== MED23 – Mediator of RNA polymerase II transcription subunit 23 in Drosophila melanogaster ==

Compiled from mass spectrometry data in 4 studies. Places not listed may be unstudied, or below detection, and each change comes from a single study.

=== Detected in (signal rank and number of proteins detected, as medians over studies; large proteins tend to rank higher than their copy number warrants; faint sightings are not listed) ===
• S2R+ cells; rank 1200 of 4200 (1 study)
• prepupa; rank 4700 of 6900 (1 study)

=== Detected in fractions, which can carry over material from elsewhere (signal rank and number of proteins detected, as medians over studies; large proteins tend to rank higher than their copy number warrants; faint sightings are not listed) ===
• embryo, nucleus; rank 1000 of 3600 (1 study)

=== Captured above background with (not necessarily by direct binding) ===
• nuclear extracts of Drosophila S2 cells | hangover-GFP anti-GFP IP vs untagged control anti-GFP IP | 3.6× (n=3)